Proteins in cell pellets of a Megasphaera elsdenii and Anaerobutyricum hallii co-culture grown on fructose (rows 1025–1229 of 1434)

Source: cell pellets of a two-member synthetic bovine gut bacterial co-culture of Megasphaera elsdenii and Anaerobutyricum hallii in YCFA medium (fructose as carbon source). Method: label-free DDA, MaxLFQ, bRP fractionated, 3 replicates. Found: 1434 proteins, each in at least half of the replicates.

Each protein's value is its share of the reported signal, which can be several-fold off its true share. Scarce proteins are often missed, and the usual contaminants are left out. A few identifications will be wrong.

- AVO74542.1 – 3-phosphoserine/phosphohydroxythreonine transaminase from Megasphaera elsdenii | 63 ppm
- AVO73622.1 – ferredoxin from Megasphaera elsdenii | 63 ppm
- WP_021907262.1 – dihydroxy-acid dehydratase | 62 ppm
- WP_014015054.1 – HAD family hydrolase from Megasphaera elsdenii | 62 ppm
- WP_096239349.1 – L,D-transpeptidase family protein from Anaerobutyricum hallii | 62 ppm
- AVO73986.1 – hypothetical protein C6362_02950 from Megasphaera elsdenii | 62 ppm
- AVO74915.1 – low specificity L-threonine aldolase from Megasphaera elsdenii | 62 ppm
- AVO74606.1 – hypothetical protein C6362_06515 from Megasphaera elsdenii | 62 ppm
- WP_096239006.1 – Asp-tRNA(Asn)/Glu-tRNA(Gln) amidotransferase subunit GatB from Anaerobutyricum hallii | 62 ppm
- AVO75257.1 – hypothetical protein C6362_10060 from Megasphaera elsdenii | 62 ppm
- WP_021906144.1 – protein jag from Anaerobutyricum hallii | 62 ppm
- CS5B02G449000.1 | 61 ppm
- WP_096239082.1 – peptidylprolyl isomerase | 61 ppm
- AVO73563.1 – 30S ribosome-binding factor RbfA from Megasphaera elsdenii | 60 ppm
- WP_096240738.1 – dihydroorotate dehydrogenase | 60 ppm
- AVO73500.1 – alanine racemase from Megasphaera elsdenii | 60 ppm
- WP_021907130.1 – septum site-determining protein MinD | 60 ppm
- AVO73775.1 – LPS export ABC transporter periplasmic protein LptC from Megasphaera elsdenii | 59 ppm
- AVO75250.1 – Cof-type HAD-IIB family hydrolase from Megasphaera elsdenii | 59 ppm
- AVO74936.1 – ATP-dependent sacrificial sulfur transferase LarE from Megasphaera elsdenii | 59 ppm
- AVO74896.1 – exonuclease SbcCD subunit D from Megasphaera elsdenii | 59 ppm
- CS4A02G418200.1 | 59 ppm
- AVO74658.1 – hypothetical protein C6362_06795 from Megasphaera elsdenii | 59 ppm
- AVO73744.1 – SAM-dependent DNA methyltransferase from Megasphaera elsdenii | 59 ppm
- AVO75098.1 – type I-C CRISPR-associated protein Cas8c/Csd1 from Megasphaera elsdenii | 58 ppm
- AVO74263.1 – transcriptional regulator from Megasphaera elsdenii | 58 ppm
- AVO73868.1 – hypothetical protein C6362_02285 from Megasphaera elsdenii | 58 ppm
- WP_096240525.1 – cysteine--tRNA ligase from Anaerobutyricum hallii | 57 ppm
- WP_096239622.1 – cytidylate kinase-like family protein | 57 ppm
- AVO74949.1 – nucleoid-associated protein from Megasphaera elsdenii | 57 ppm
- AVO73870.1 – YvcK family protein from Megasphaera elsdenii | 57 ppm
- AVO75036.1 – phosphoenolpyruvate carboxykinase (ATP) from Megasphaera elsdenii | 57 ppm
- WP_096241173.1 – sugar ABC transporter ATP-binding protein from Anaerobutyricum hallii | 56 ppm
- AVO73924.1 – DNA-binding response regulator from Megasphaera elsdenii | 56 ppm
- WP_096240951.1 – valine--tRNA ligase from Anaerobutyricum hallii | 56 ppm
- AVO74622.1 – histidine phosphatase family protein from Megasphaera elsdenii | 56 ppm
- AVO74224.1 – DUF2088 domain-containing protein from Megasphaera elsdenii | 56 ppm
- CS7D02G083700.1.cds1 | 56 ppm
- AVO74927.1 – HD domain-containing protein from Megasphaera elsdenii | 56 ppm
- AVO74560.1 – hypothetical protein C6362_06235 from Megasphaera elsdenii | 56 ppm
- AVO73700.1 – M20 family peptidase from Megasphaera elsdenii | 55 ppm
- AVO75274.1 – AcrB/AcrD/AcrF family protein from Megasphaera elsdenii | 55 ppm
- AVO75121.1 – ATP-dependent endonuclease from Megasphaera elsdenii | 55 ppm
- WP_021907248.1 – lactaldehyde reductase | 55 ppm
- AVO73586.1 – preprotein translocase subunit SecG from Megasphaera elsdenii | 55 ppm
- AVO74261.1 – YgeY family selenium metabolism-linked hydrolase from Megasphaera elsdenii | 55 ppm
- AVO74569.1 – YgiQ family radical SAM protein from Megasphaera elsdenii | 55 ppm
- WP_096240406.1 – molecular chaperone DnaJ from Anaerobutyricum hallii | 55 ppm
- WP_021906695.1 – tRNA guanosine(34) transglycosylase Tgt | 55 ppm
- WP_096240932.1 – leucine--tRNA ligase | 55 ppm
- WP_021907393.1 – UDP-N-acetylglucosamine 1-carboxyvinyltransferase from Anaerobutyricum hallii | 55 ppm
- AVO73985.1 – radical SAM protein from Megasphaera elsdenii | 55 ppm
- AVO74632.1 – histidine phosphatase family protein from Megasphaera elsdenii | 54 ppm
- AVO73935.1 – tryptophan synthase subunit alpha from Megasphaera elsdenii | 54 ppm
- WP_096241314.1 – Ig-like domain-containing protein from Anaerobutyricum hallii | 54 ppm
- WP_096240864.1 – hydratase from Anaerobutyricum hallii | 54 ppm
- AVO75045.1 – haloacid dehalogenase from Megasphaera elsdenii | 54 ppm
- WP_014016295.1 – aminotransferase class I/II-fold pyridoxal phosphate-dependent enzyme from Megasphaera elsdenii | 54 ppm
- WP_021907586.1 – Asp23/Gls24 family envelope stress response protein | 54 ppm
- AVO74461.1 – glycosyltransferase family 2 protein from Megasphaera elsdenii | 54 ppm
- WP_096239584.1 – pyridoxal phosphate-dependent aminotransferase from Anaerobutyricum soehngenii | 54 ppm
- AVO75308.1 – class II aldolase/adducin family protein from Megasphaera elsdenii | 54 ppm
- WP_096240874.1 – RNA-binding transcriptional accessory protein from Anaerobutyricum hallii | 54 ppm
- AVO75280.1 – hypothetical protein C6362_10180 from Megasphaera elsdenii | 54 ppm
- CS4D02G098400.1 | 54 ppm
- WP_021907921.1 – RnfABCDGE type electron transport complex subunit G | 54 ppm
- AVO75088.1 – glyoxalase from Megasphaera elsdenii | 53 ppm
- AVO74755.1 – hypothetical protein C6362_07345 from Megasphaera elsdenii | 53 ppm
- AVO73825.1 – biotin--[acetyl-CoA-carboxylase] ligase from Megasphaera elsdenii | 53 ppm
- AVO74783.1 – 16S rRNA (cytosine(1402)-N(4))-methyltransferase RsmH from Megasphaera elsdenii | 53 ppm
- WP_096239411.1 – hypothetical protein | 53 ppm
- WP_096240334.1 – ATP-dependent chaperone ClpB | 53 ppm
- AVO74396.1 – 2-dehydropantoate 2-reductase from Megasphaera elsdenii | 53 ppm
- WP_021907171.1 – ABC transporter ATP-binding protein | 53 ppm
- AVO74879.1 – metal ABC transporter substrate-binding protein from Megasphaera elsdenii | 53 ppm
- WP_096239596.1 – alanine--tRNA ligase from Anaerobutyricum hallii | 53 ppm
- AVO74006.1 – polyunsaturated fatty acid synthase PfaA from Megasphaera elsdenii | 52 ppm
- AVO73580.1 – DUF389 domain-containing protein from Megasphaera elsdenii | 52 ppm
- WP_096241716.1 – F0F1 ATP synthase subunit B | 52 ppm
- AVO74894.1 – transcriptional repressor from Megasphaera elsdenii | 52 ppm
- WP_021907153.1 – acyl-CoA dehydrogenase | 52 ppm
- AVO74876.1 – transcription repressor NadR from Megasphaera elsdenii | 52 ppm
- AVO75028.1 – HD domain-containing protein from Megasphaera elsdenii | 52 ppm
- AVO74563.1 – hypothetical protein C6362_06250 from Megasphaera elsdenii | 52 ppm
- WP_096239177.1 – diaminopimelate dehydrogenase from Anaerobutyricum hallii | 52 ppm
- WP_021908005.1 – redox-regulated ATPase YchF | 52 ppm
- AVO73549.1 – hypothetical protein C6362_00480 from Megasphaera elsdenii | 52 ppm
- AVO74385.1 – ATP-dependent protease, Lon family from Megasphaera elsdenii | 52 ppm
- WP_014015774.1 – glycosyltransferase from Megasphaera elsdenii | 51 ppm
- WP_096241574.1 – glycine--tRNA ligase from Anaerobutyricum hallii | 51 ppm
- AVO73516.1 – 16S rRNA (uracil(1498)-N(3))-methyltransferase from Megasphaera elsdenii | 51 ppm
- WP_021906997.1 – tyrosine--tRNA ligase from Anaerobutyricum hallii | 51 ppm
- AVO73545.1 – ABC transporter ATP-binding protein from Megasphaera elsdenii | 51 ppm
- AVO74933.1 – transketolase from Megasphaera elsdenii | 51 ppm
- WP_021907745.1 – serine hydroxymethyltransferase | 51 ppm
- WP_096240445.1 – amino acid ABC transporter ATP-binding protein from Anaerobutyricum hallii | 51 ppm
- AVO74048.1 – LysR family transcriptional regulator from Megasphaera elsdenii | 51 ppm
- WP_021907023.1 – fructose-6-phosphate aldolase | 51 ppm
- WP_096241435.1 – 6-phosphofructokinase | 51 ppm
- AVO73973.1 – ATP-dependent nuclease subunit B from Megasphaera elsdenii | 51 ppm
- WP_096241510.1 – 3-deoxy-7-phosphoheptulonate synthase | 50 ppm
- WP_096239708.1 – O-acetylhomoserine aminocarboxypropyltransferase/cysteine synthase from Anaerobutyricum hallii | 50 ppm
- WP_021907066.1 – hypothetical protein | 50 ppm
- AVO75450.1 – SAM-dependent DNA methyltransferase from Megasphaera elsdenii | 50 ppm
- AVO73707.1 – FAD-binding protein from Megasphaera elsdenii | 50 ppm
- AVO74776.1 – radical SAM protein from Megasphaera elsdenii | 50 ppm
- AVO74604.1 – amino acid-binding protein from Megasphaera elsdenii | 50 ppm
- AVO75381.1 – TIGR00730 family Rossman fold protein from Megasphaera elsdenii | 49 ppm
- WP_014015286.1 – ATP-binding protein from Megasphaera elsdenii | 49 ppm
- WP_096239679.1 – amino acid ABC transporter ATP-binding protein from Anaerobutyricum hallii | 49 ppm
- CS5D02G368900.1 | 49 ppm
- AVO74855.1 – flavodoxin from Megasphaera elsdenii | 49 ppm
- CS4A02G453800.1.cds1 | 49 ppm
- AVO74371.1 – metal ABC transporter substrate-binding protein from Megasphaera elsdenii | 48 ppm
- AVO74974.1 – magnesium transporter CorA family protein from Megasphaera elsdenii | 48 ppm
- AVO75021.1 – peptidase M23 from Megasphaera elsdenii | 48 ppm
- WP_096239356.1 – NAD(P)/FAD-dependent oxidoreductase from Anaerobutyricum hallii | 48 ppm
- WP_014015279.1 – uracil-DNA glycosylase family protein from Megasphaera elsdenii | 48 ppm
- WP_005343674.1 – 50S ribosomal protein L27 | 48 ppm
- WP_021906320.1 – lactoylglutathione lyase | 48 ppm
- AVO74258.1 – LysR family transcriptional regulator from Megasphaera elsdenii | 48 ppm
- WP_021907010.1 – diol dehydratase reactivase subunit alpha from Anaerobutyricum hallii | 48 ppm
- AVO74587.1 from Megasphaera elsdenii | 48 ppm
- WP_096240572.1 – ribonuclease J from Anaerobutyricum hallii | 48 ppm
- CS1B02G295700.1 | 48 ppm
- WP_021907411.1 – Mrp/NBP35 family ATP-binding protein from Anaerobutyricum hallii | 47 ppm
- AVO75049.1 – hypothetical protein C6362_08960 from Megasphaera elsdenii | 47 ppm
- WP_096240734.1 – phosphoribosylformylglycinamidine cyclo-ligase from Anaerobutyricum hallii | 47 ppm
- AVO74426.1 – 30S ribosomal protein S19 from Megasphaera elsdenii | 47 ppm
- CS1D02G114100.1 | 47 ppm
- AVO75289.1 – 1-deoxy-D-xylulose-5-phosphate reductoisomerase from Megasphaera elsdenii | 47 ppm
- AVO74913.1 – O-acetylhomoserine aminocarboxypropyltransferase/cysteine synthase from Megasphaera elsdenii | 46 ppm
- WP_021907071.1 – cob(I)yrinic acid a,c-diamide adenosyltransferase | 46 ppm
- WP_096238971.1 – glycogen/starch/alpha-glucan family phosphorylase from Anaerobutyricum hallii | 46 ppm
- AVO75248.1 – hypothetical protein C6362_10010 from Megasphaera elsdenii | 46 ppm
- WP_096238844.1 – DNA gyrase subunit A from Anaerobutyricum hallii | 45 ppm
- WP_021906927.1 – methionine ABC transporter ATP-binding protein | 45 ppm
- AVO73783.1 – lipid-A-disaccharide synthase from Megasphaera elsdenii | 45 ppm
- WP_096239455.1 – 4Fe-4S binding protein from Anaerobutyricum hallii | 45 ppm
- AVO74157.1 – NAD(P)H-dependent glycerol-3-phosphate dehydrogenase from Megasphaera elsdenii | 44 ppm
- AVO74846.1 – DUF177 domain-containing protein from Megasphaera elsdenii | 44 ppm
- WP_096240967.1 – ATP-dependent metallopeptidase FtsH/Yme1/Tma family protein from Anaerobutyricum hallii | 44 ppm
- AVO73795.1 – YitT family protein from Megasphaera elsdenii | 44 ppm
- AVO73753.1 – phosphonate ABC transporter substrate-binding protein from Megasphaera elsdenii | 44 ppm
- AVO74138.1 – IclR family transcriptional regulator from Megasphaera elsdenii | 44 ppm
- AVO74334.1 – hydrolase from Megasphaera elsdenii | 44 ppm
- AVO73998.1 – DNA repair exonuclease from Megasphaera elsdenii | 44 ppm
- CS7D02G161200.1.cds1 | 44 ppm
- WP_096241254.1 – formate C-acetyltransferase from Anaerobutyricum hallii | 44 ppm
- WP_096241359.1 – hypothetical protein from Anaerobutyricum hallii | 43 ppm
- AVO74967.1 – CoA pyrophosphatase from Megasphaera elsdenii | 43 ppm
- WP_096241417.1 – D-alanine--D-alanine ligase | 43 ppm
- WP_021907046.1 – ribitol-5-phosphate dehydrogenase | 43 ppm
- AVO74129.1 – 3-oxoacid CoA-transferase from Megasphaera elsdenii | 43 ppm
- WP_096240489.1 – glutamine--tRNA ligase/YqeY domain fusion protein from Anaerobutyricum hallii | 43 ppm
- AVO73695.1 – bifunctional tRNA (adenosine(37)-N6)-threonylcarbamoyltransferase complex ATPase subunit type 1 TsaE/phosphotransferase from Megasphaera elsdenii | 43 ppm
- WP_096240715.1 – oxaloacetate decarboxylase subunit alpha from Anaerobutyricum hallii | 43 ppm
- AVO74589.1 – nickel pincer cofactor biosynthesis protein LarB from Megasphaera elsdenii | 43 ppm
- WP_021907261.1 – 3-isopropylmalate dehydrogenase | 43 ppm
- AVO74642.1 – polyprenyl synthetase family protein from Megasphaera elsdenii | 43 ppm
- WP_096239576.1 – indolepyruvate ferredoxin oxidoreductase subunit alpha from Anaerobutyricum hallii | 43 ppm
- WP_096238916.1 – serine--tRNA ligase from Anaerobutyricum hallii | 42 ppm
- AVO73794.1 – 4-(cytidine 5'-diphospho)-2-C-methyl-D-erythritol kinase from Megasphaera elsdenii | 42 ppm
- WP_096238867.1 – formate--tetrahydrofolate ligase | 42 ppm
- WP_096239400.1 – 3-isopropylmalate dehydratase large subunit from Anaerobutyricum hallii | 42 ppm
- WP_021907941.1 – 50S ribosomal protein L31 | 42 ppm
- CS7A02G035500.1.cds1 | 42 ppm
- WP_021907206.1 – ribonuclease Y | 42 ppm
- AVO73556.1 – thymidylate synthase from Megasphaera elsdenii | 41 ppm
- AVO74555.1 – hypothetical protein C6362_06200 from Megasphaera elsdenii | 41 ppm
- WP_096241124.1 – preprotein translocase subunit SecY | 41 ppm
- AVO75396.1 – hypothetical protein C6362_10825 from Megasphaera elsdenii | 41 ppm
- WP_021907152.1 – electron transfer flavoprotein subunit alpha/FixB family protein | 41 ppm
- AVO73562.1 – bifunctional oligoribonuclease/PAP phosphatase NrnA from Megasphaera elsdenii | 41 ppm
- WP_021907282.1 – pyridoxal 5'-phosphate synthase lyase subunit PdxS | 41 ppm
- WP_014016540.1 – extracellular solute-binding protein from Megasphaera elsdenii | 41 ppm
- WP_096238843.1 – DNA topoisomerase (ATP-hydrolyzing) subunit B from Anaerobutyricum hallii | 40 ppm
- WP_021907924.1 – RnfABCDGE type electron transport complex subunit B | 40 ppm
- AVO74572.1 – competence/damage-inducible protein A from Megasphaera elsdenii | 40 ppm
- AVO75329.1 – Stk1 family PASTA domain-containing Ser/Thr kinase from Megasphaera elsdenii | 40 ppm
- WP_014015062.1 – LpxI family protein from Megasphaera elsdenii | 40 ppm
- WP_096239021.1 – phenylalanine--tRNA ligase subunit beta from Anaerobutyricum hallii | 40 ppm
- WP_021908282.1 – ribosome biogenesis GTPase Der | 40 ppm
- AVO75493.1 – precorrin-3B C(17)-methyltransferase from Megasphaera elsdenii | 40 ppm
- AVO74892.1 – zinc ribbon domain-containing protein from Megasphaera elsdenii | 40 ppm
- AVO74975.1 – chromosome segregation protein SMC from Megasphaera elsdenii | 40 ppm
- AVO74356.1 – N-acetylmuramic acid 6-phosphate etherase from Megasphaera elsdenii | 39 ppm
- WP_096240927.1 – 2-C-methyl-D-erythritol 4-phosphate cytidylyltransferase | 39 ppm
- AVO75042.1 – hypothetical protein C6362_08925 from Megasphaera elsdenii | 39 ppm
- WP_096239446.1 – 3-oxoacyl-[acyl-carrier-protein] reductase | 39 ppm
- AVO74235.1 – guanine deaminase from Megasphaera elsdenii | 39 ppm
- AVO73512.1 – ATP-dependent protease from Megasphaera elsdenii | 38 ppm
- WP_014016352.1 – YlxR family protein from Megasphaera elsdenii | 38 ppm
- AVO74481.1 – serine protease from Megasphaera elsdenii | 38 ppm
- AVO74848.1 – LysR family transcriptional regulator from Megasphaera elsdenii | 38 ppm
- CS4D02G018500.1 | 38 ppm
- AVO73497.1 – ATP-dependent metallopeptidase FtsH/Yme1/Tma family protein from Megasphaera elsdenii | 38 ppm
- AVO75515.1 – RNA-binding protein from Megasphaera elsdenii | 37 ppm
- WP_096240228.1 – UDP-N-acetylglucosamine pyrophosphorylase from Anaerobutyricum hallii | 37 ppm
- AVO73598.1 – hypothetical protein C6362_00740 from Megasphaera elsdenii | 37 ppm
- CS2A02G508900.1 | 37 ppm
- AVO75112.1 – endolytic transglycosylase MltG from Megasphaera elsdenii | 37 ppm
- WP_096239118.1 – ABC transporter substrate-binding protein from Anaerobutyricum hallii | 37 ppm
- AVO75448.1 – type I restriction endonuclease subunit R from Megasphaera elsdenii | 37 ppm
- AVO74109.1 – aspartate ammonia-lyase from Megasphaera elsdenii | 36 ppm